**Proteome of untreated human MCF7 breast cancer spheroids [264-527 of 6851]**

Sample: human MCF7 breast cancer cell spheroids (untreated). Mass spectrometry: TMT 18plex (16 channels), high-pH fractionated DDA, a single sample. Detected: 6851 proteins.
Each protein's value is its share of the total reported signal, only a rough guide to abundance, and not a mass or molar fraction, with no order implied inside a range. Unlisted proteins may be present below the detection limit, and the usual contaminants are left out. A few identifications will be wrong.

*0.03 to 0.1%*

| Gene name | Accession | Protein name |
| --- | --- | --- |
| ACACA | Q13085 | Acetyl-CoA carboxylase 1 |
| ACIN1 | Q9UKV3 | Apoptotic chromatin condensation inducer in the nucleus |
| ACO1 | P21399 | Cytoplasmic aconitate hydratase |
| ACO2 | Q99798 | Aconitate hydratase, mitochondrial |
| ACTR3 | P61158 | Actin-related protein 3 |
| ADAR | P55265 | Double-stranded RNA-specific adenosine deaminase |
| ADK | P55263 | Adenosine kinase |
| AGR2 | O95994 | Anterior gradient protein 2 homolog |
| AHCY | P23526 | Adenosylhomocysteinase |
| AIFM1 | O95831 | Apoptosis-inducing factor 1, mitochondrial |
| ANP32A | P39687 | Acidic leucine-rich nuclear phosphoprotein 32 family member A |
| AP1B1 | Q10567 | AP-1 complex subunit beta-1 |
| AP1G1 | O43747 | AP-1 complex subunit gamma-1 |
| AP2A1 | O95782 | AP-2 complex subunit alpha-1 |
| AP3B1 | O00203 | AP-3 complex subunit beta-1 |
| APEX1 | P27695 | DNA repair nuclease/redox regulator APEX1 |
| APMAP | Q9HDC9 | Adipocyte plasma membrane-associated protein |
| ARHGDIA | P52565 | Rho GDP-dissociation inhibitor 1 |
| ARPC2 | O15144 | Actin-related protein 2/3 complex subunit 2 |
| ATL3 | Q6DD88 | Atlastin-3 |
| BASP1 | P80723 | Brain acid soluble protein 1 |
| BCLAF1 | Q9NYF8 | Bcl-2-associated transcription factor 1 |
| BLVRA | P53004 | Biliverdin reductase A |
| CACYBP | Q9HB71 | Calcyclin-binding protein |
| CAD | P27708 | Multifunctional protein CAD |
| CAP1 | Q01518 | Adenylyl cyclase-associated protein 1 |
| CAST | P20810 | Calpastatin |
| CBX5 | P45973 | Chromobox protein homolog 5 |
| CCDC6 | Q16204 | Coiled-coil domain-containing protein 6 |
| CCT2 | P78371 | T-complex protein 1 subunit beta |
| CCT3 | P49368 | T-complex protein 1 subunit gamma |
| CCT6A | P40227 | T-complex protein 1 subunit zeta |
| CCT7 | Q99832 | T-complex protein 1 subunit eta |
| CCT8 | P50990 | T-complex protein 1 subunit theta |
| CDC37 | Q16543 | Hsp90 co-chaperone Cdc37 |
| CGN | Q9P2M7 | Cingulin |
| CHMP4B | Q9H444 | Charged multivesicular body protein 4b |
| CKAP4 | Q07065 | Cytoskeleton-associated protein 4 |
| CKAP5 | Q14008 | Cytoskeleton-associated protein 5 |
| CLTA | P09496 | Clathrin light chain A |
| CNOT1 | A5YKK6 | CCR4-NOT transcription complex subunit 1 |
| COMT | P21964 | Catechol O-methyltransferase |
| COPB1 | P53618 | Coatomer subunit beta |
| CORO1B | Q9BR76 | Coronin-1B |
| CRABP1 | P29762 | Cellular retinoic acid-binding protein 1 |
| CSDE1 | O75534 | Cold shock domain-containing protein E1 |
| CSE1L | P55060 | Exportin-2 |
| CTBP2 | P56545 | C-terminal-binding protein 2 |
| CTSD | P07339 | Cathepsin D |
| CUL4B | Q13620 | Cullin-4B |
| DARS1 | P14868 | Aspartate--tRNA ligase, cytoplasmic |
| DCTN1 | Q14203 | Dynactin subunit 1 |
| DCTN2 | Q13561 | Dynactin subunit 2 |
| DDOST | P39656 | Dolichyl-diphosphooligosaccharide--protein glycosyltransferase 48 kDa subunit |
| DDX1 | Q92499 | ATP-dependent RNA helicase DDX1 |
| DDX23 | Q9BUQ8 | Probable ATP-dependent RNA helicase DDX23 |
| DDX3X | O00571 | ATP-dependent RNA helicase DDX3X |
| DDX46 | Q7L014 | Probable ATP-dependent RNA helicase DDX46 |
| DDX5 | P17844 | Probable ATP-dependent RNA helicase DDX5 |
| DHCR7 | Q9UBM7 | 7-dehydrocholesterol reductase |
| DHX15 | O43143 | ATP-dependent RNA helicase DHX15 |
| DLD | P09622 | Dihydrolipoyl dehydrogenase, mitochondrial |
| DNAJB1 | P25685 | DnaJ homolog subfamily B member 1 |
| DNAJC8 | O75937 | DnaJ homolog subfamily C member 8 |
| ECPAS | Q5VYK3 | Proteasome adapter and scaffold protein ECM29 |
| EEF1B2 | P24534 | Elongation factor 1-beta |
| EFTUD2 | Q15029 | 116 kDa U5 small nuclear ribonucleoprotein component |
| EIF2S1 | P05198 | Eukaryotic translation initiation factor 2 subunit 1 |
| EIF2S2 | P20042 | Eukaryotic translation initiation factor 2 subunit 2 |
| EIF2S3 | P41091 | Eukaryotic translation initiation factor 2 subunit 3 |
| EIF3B | P55884 | Eukaryotic translation initiation factor 3 subunit B |
| EIF3E | P60228 | Eukaryotic translation initiation factor 3 subunit E |
| EIF4A3 | P38919 | Eukaryotic initiation factor 4A-III |
| EIF4G2 | P78344 | Eukaryotic translation initiation factor 4 gamma 2 |
| EIF4H | Q15056 | Eukaryotic translation initiation factor 4H |
| EIF5B | O60841 | Eukaryotic translation initiation factor 5B |
| ELAPOR1 | Q6UXG2 | Endosome/lysosome-associated apoptosis and autophagy regulator 1 |
| ELOB | Q15370 | Elongin-B |
| EVPL | Q92817 | Envoplakin |
| EZR | P15311 | Ezrin |
| FBL | P22087 | rRNA 2'-O-methyltransferase fibrillarin |
| FEN1 | P39748 | Flap endonuclease 1 |
| FN1 | P02751 | Fibronectin |
| GART | P22102 | Trifunctional purine biosynthetic protein adenosine-3 |
| GLG1 | Q92896 | Golgi apparatus protein 1 |
| GMPS | P49915 | GMP synthase [glutamine-hydrolyzing] |
| GOLGA4 | Q13439 | Golgin subfamily A member 4 |
| GOLGB1 | Q14789 | Golgin subfamily B member 1 |
| GRB2 | P62993 | Growth factor receptor-bound protein 2 |
| GSTM3 | P21266 | Glutathione S-transferase Mu 3 |
| GSTO1 | P78417 | Glutathione S-transferase omega-1 |
| GTPBP4 | Q9BZE4 | GTP-binding protein 4 |
| H1-3 | P16402 | Histone H1.3 |
| H1-5 | P16401 | Histone H1.5 |
| HARS1 | P12081 | Histidine--tRNA ligase, cytoplasmic |
| HDGF | P51858 | Hepatoma-derived growth factor |
| HK1 | P19367 | Hexokinase-1 |
| HNRNPAB | Q99729 | Heterogeneous nuclear ribonucleoprotein A/B |
| HP1BP3 | Q5SSJ5 | Heterochromatin protein 1-binding protein 3 |
| HSD17B4 | P51659 | Peroxisomal multifunctional enzyme type 2 |
| IARS1 | P41252 | Isoleucine--tRNA ligase, cytoplasmic |
| IARS2 | Q9NSE4 | Isoleucine--tRNA ligase, mitochondrial |
| ILF2 | Q12905 | Interleukin enhancer-binding factor 2 |
| IMPDH2 | P12268 | Inosine-5'-monophosphate dehydrogenase 2 |
| INF2 | Q27J81 | Inverted formin-2 |
| ISG15 | P05161 | Ubiquitin-like protein ISG15 |
| ISOC1 | Q96CN7 | Isochorismatase domain-containing protein 1 |
| ITPR3 | Q14573 | Inositol 1,4,5-trisphosphate-gated calcium channel ITPR3 |
| KARS1 | Q15046 | Lysine--tRNA ligase |
| KHSRP | Q92945 | Far upstream element-binding protein 2 |
| KIF5B | P33176 | Kinesin-1 heavy chain |
| KPNB1 | Q14974 | Importin subunit beta-1 |
| LAP3 | P28838 | Cytosol aminopeptidase |
| LARP1 | Q6PKG0 | La-related protein 1 |
| LGALS3 | P17931 | Galectin-3 |
| LMNB2 | Q03252 | Lamin-B2 |
| LONP1 | P36776 | Lon protease homolog, mitochondrial |
| LPCAT1 | Q8NF37 | Lysophosphatidylcholine acyltransferase 1 |
| LRBA | P50851 | Lipopolysaccharide-responsive and beige-like anchor protein |
| LRRC59 | Q96AG4 | Leucine-rich repeat-containing protein 59 |
| LRRFIP1 | Q32MZ4 | Leucine-rich repeat flightless-interacting protein 1 |
| LTA4H | P09960 | Leukotriene A-4 hydrolase |
| MAGED2 | Q9UNF1 | Melanoma-associated antigen D2 |
| MCM3 | P25205 | DNA replication licensing factor MCM3 |
| MCM5 | P33992 | DNA replication licensing factor MCM5 |
| MCM6 | Q14566 | DNA replication licensing factor MCM6 |
| MKI67 | P46013 | Proliferation marker protein Ki-67 |
| MTA2 | O94776 | Metastasis-associated protein MTA2 |
| MYH10 | P35580 | Myosin-10 |
| MYL6 | P60660 | Myosin light polypeptide 6 |
| NAA15 | Q9BXJ9 | N-alpha-acetyltransferase 15, NatA auxiliary subunit |
| NASP | P49321 | Nuclear autoantigenic sperm protein |
| NDUFS1 | P28331 | NADH-ubiquinone oxidoreductase 75 kDa subunit, mitochondrial |
| NOLC1 | Q14978 | Nucleolar and coiled-body phosphoprotein 1 |
| NSF | P46459 | Vesicle-fusing ATPase |
| NUCKS1 | Q9H1E3 | Nuclear ubiquitous casein and cyclin-dependent kinase substrate 1 |
| NUDC | Q9Y266 | Nuclear migration protein nudC |
| OGDH | Q02218 | 2-oxoglutarate dehydrogenase complex component E1 |
| OPA1 | O60313 | Dynamin-like GTPase OPA1, mitochondrial |
| PAICS | P22234 | Bifunctional phosphoribosylaminoimidazole carboxylase/phosphoribosylaminoimidazole succinocarboxamide synthetase |
| PARK7 | Q99497 | Parkinson disease protein 7 |
| PDIA6 | Q15084 | Protein disulfide-isomerase A6 |
| PDS5B | Q9NTI5 | Sister chromatid cohesion protein PDS5 homolog B |
| PEBP1 | P30086 | Phosphatidylethanolamine-binding protein 1 |
| PGM1 | P36871 | Phosphoglucomutase-1 |
| PHB1 | P35232 | Prohibitin 1 |
| PNP | P00491 | Purine nucleoside phosphorylase |
| PPIF | P30405 | Peptidyl-prolyl cis-trans isomerase F, mitochondrial |
| PPP1R12A | O14974 | Protein phosphatase 1 regulatory subunit 12A |
| PPP2R1A | P30153 | Serine/threonine-protein phosphatase 2A 65 kDa regulatory subunit A alpha isoform |
| PRDX5 | P30044 | Peroxiredoxin-5, mitochondrial |
| PRPF19 | Q9UMS4 | Pre-mRNA-processing factor 19 |
| PRPF40A | O75400 | Pre-mRNA-processing factor 40 homolog A |
| PSMA1 | P25786 | Proteasome subunit alpha type-1 |
| PSMA4 | P25789 | Proteasome subunit alpha type-4 |
| PSMA7 | O14818 | Proteasome subunit alpha type-7 |
| PSMB7 | Q99436 | Proteasome subunit beta type-7 |
| PSMC3 | P17980 | 26S proteasome regulatory subunit 6A |
| PSMD1 | Q99460 | 26S proteasome non-ATPase regulatory subunit 1 |
| PSMD11 | O00231 | 26S proteasome non-ATPase regulatory subunit 11 |
| PSMD12 | O00232 | 26S proteasome non-ATPase regulatory subunit 12 |
| PSMD13 | Q9UNM6 | 26S proteasome non-ATPase regulatory subunit 13 |
| PSME2 | Q9UL46 | Proteasome activator complex subunit 2 |
| PSPC1 | Q8WXF1 | Paraspeckle component 1 |
| PTPA | Q15257 | Serine/threonine-protein phosphatase 2A activator |
| PTPN1 | P18031 | Tyrosine-protein phosphatase non-receptor type 1 |
| PYGB | P11216 | Glycogen phosphorylase, brain form |
| PYGL | P06737 | Glycogen phosphorylase, liver form |
| QARS1 | P47897 | Glutamine--tRNA ligase |
| RAB10 | P61026 | Ras-related protein Rab-10 |
| RAB11B | Q15907 | Ras-related protein Rab-11B |
| RAB14 | P61106 | Ras-related protein Rab-14 |
| RAB6A | P20340 | Ras-related protein Rab-6A |
| RAB7A | P51149 | Ras-related protein Rab-7a |
| RAD23B | P54727 | UV excision repair protein RAD23 homolog B |
| RAD50 | Q92878 | DNA repair protein RAD50 |
| RAN | P62826 | GTP-binding nuclear protein Ran |
| RARS1 | P54136 | Arginine--tRNA ligase, cytoplasmic |
| RBBP7 | Q16576 | Histone-binding protein RBBP7 |
| RCC2 | Q9P258 | Protein RCC2 |
| RPA1 | P27694 | Replication protein A 70 kDa DNA-binding subunit |
| RPL11 | P62913 | Large ribosomal subunit protein uL5 |
| RPL12 | P30050 | Large ribosomal subunit protein uL11 |
| RPL13 | P26373 | Large ribosomal subunit protein eL13 |
| RPL17 | P18621 | Large ribosomal subunit protein uL22 |
| RPL21 | P46778 | Large ribosomal subunit protein eL21 |
| RPL23A | P62750 | Large ribosomal subunit protein uL23 |
| RPL24 | P83731 | Large ribosomal subunit protein eL24 |
| RPL31 | P62899 | Large ribosomal subunit protein eL31 |
| RPL7 | P18124 | Large ribosomal subunit protein uL30 |
| RPL7A | P62424 | Large ribosomal subunit protein eL8 |
| RPL8 | P62917 | Large ribosomal subunit protein uL2 |
| RPN2 | P04844 | Dolichyl-diphosphooligosaccharide--protein glycosyltransferase subunit 2 |
| RPS11 | P62280 | Small ribosomal subunit protein uS17 |
| RPS13 | P62277 | Small ribosomal subunit protein uS15 |
| RPS2 | P15880 | Small ribosomal subunit protein uS5 |
| RPS4X | P62701 | Small ribosomal subunit protein eS4, X isoform |
| RPS6 | P62753 | Small ribosomal subunit protein eS6 |
| RPSA | P08865 | Small ribosomal subunit protein uS2 |
| RRM1 | P23921 | Ribonucleoside-diphosphate reductase large subunit |
| RSL1D1 | O76021 | Ribosomal L1 domain-containing protein 1 |
| S100A13 | Q99584 | Protein S100-A13 |
| SAE1 | Q9UBE0 | SUMO-activating enzyme subunit 1 |
| SAFB | Q15424 | Scaffold attachment factor B1 |
| SAR1A | Q9NR31 | Small COPII coat GTPase SAR1A |
| SDHB | P21912 | Succinate dehydrogenase [ubiquinone] iron-sulfur subunit, mitochondrial |
| SEC16A | O15027 | Protein transport protein Sec16A |
| SEC31A | O94979 | Protein transport protein Sec31A |
| SEPTIN9 | Q9UHD8 | Septin-9 |
| SERPINH1 | P50454 | Serpin H1 |
| SF3B3 | Q15393 | Splicing factor 3B subunit 3 |
| SFN | P31947 | 14-3-3 protein sigma |
| SGPL1 | O95470 | Sphingosine-1-phosphate lyase 1 |
| SH3BGRL3 | Q9H299 | SH3 domain-binding glutamic acid-rich-like protein 3 |
| SHMT2 | P34897 | Serine hydroxymethyltransferase, mitochondrial |
| SLC25A24 | Q6NUK1 | Mitochondrial adenyl nucleotide antiporter SLC25A24 |
| SMC1A | Q14683 | Structural maintenance of chromosomes protein 1A |
| SMC2 | O95347 | Structural maintenance of chromosomes protein 2 |
| SMC3 | Q9UQE7 | Structural maintenance of chromosomes protein 3 |
| SMC4 | Q9NTJ3 | Structural maintenance of chromosomes protein 4 |
| SPCS2 | Q15005 | Signal peptidase complex subunit 2 |
| SPTBN2 | O15020 | Spectrin beta chain, non-erythrocytic 2 |
| SRRM2 | Q9UQ35 | Serine/arginine repetitive matrix protein 2 |
| SRRT | Q9BXP5 | Serrate RNA effector molecule homolog |
| SRSF6 | Q13247 | Serine/arginine-rich splicing factor 6 |
| STAT1 | P42224 | Signal transducer and activator of transcription 1-alpha/beta |
| STMN1 | P16949 | Stathmin |
| SYNCRIP | O60506 | Heterogeneous nuclear ribonucleoprotein Q |
| TAF15 | Q92804 | TATA-binding protein-associated factor 2N |
| TAGLN2 | P37802 | Transgelin-2 |
| TARDBP | Q13148 | TAR DNA-binding protein 43 |
| TARS1 | P26639 | Threonine--tRNA ligase 1, cytoplasmic |
| TCOF1 | Q13428 | Treacle protein |
| TCP1 | P17987 | T-complex protein 1 subunit alpha |
| TECR | Q9NZ01 | Very-long-chain enoyl-CoA reductase |
| TFRC | P02786 | Transferrin receptor protein 1 |
| THRAP3 | Q9Y2W1 | Thyroid hormone receptor-associated protein 3 |
| TMA7 | Q9Y2S6 | Translation machinery-associated protein 7 |
| TMED2 | Q15363 | Transmembrane emp24 domain-containing protein 2 |
| TMOD3 | Q9NYL9 | Tropomodulin-3 |
| TOMM70 | O94826 | Mitochondrial import receptor subunit TOM70 |
| TOP2A | P11388 | DNA topoisomerase 2-alpha |
| TPM1 | P09493 | Tropomyosin alpha-1 chain |
| TRAP1 | Q12931 | Heat shock protein 75 kDa, mitochondrial |
| TRIM25 | Q14258 | E3 ubiquitin/ISG15 ligase TRIM25 |
| TXNDC5 | Q8NBS9 | Thioredoxin domain-containing protein 5 |
| UBE2V1 | Q13404 | Ubiquitin-conjugating enzyme E2 variant 1 |
| UBR4 | Q5T4S7 | E3 ubiquitin-protein ligase UBR4 |
| UBTF | P17480 | Nucleolar transcription factor 1 |
| UFL1 | O94874 | E3 UFM1-protein ligase 1 |
| UGGT1 | Q9NYU2 | UDP-glucose:glycoprotein glucosyltransferase 1 |
| UGP2 | Q16851 | UTP--glucose-1-phosphate uridylyltransferase |
| UMPS | P11172 | Uridine 5'-monophosphate synthase |
| UNC45A | Q9H3U1 | Protein unc-45 homolog A |
| UPF1 | Q92900 | Regulator of nonsense transcripts 1 |
| UQCRC1 | P31930 | Cytochrome b-c1 complex subunit 1, mitochondrial |
| UQCRC2 | P22695 | Cytochrome b-c1 complex subunit 2, mitochondrial |
| USP7 | Q93009 | Ubiquitin carboxyl-terminal hydrolase 7 |
| USP8 | P40818 | Ubiquitin carboxyl-terminal hydrolase 8 |
| VARS1 | P26640 | Valine--tRNA ligase |
| VDAC1 | P21796 | Non-selective voltage-gated ion channel VDAC1 |
| WDR1 | O75083 | WD repeat-containing protein 1 |
| XPO1 | O14980 | Exportin-1 |
| YARS1 | P54577 | Tyrosine--tRNA ligase, cytoplasmic |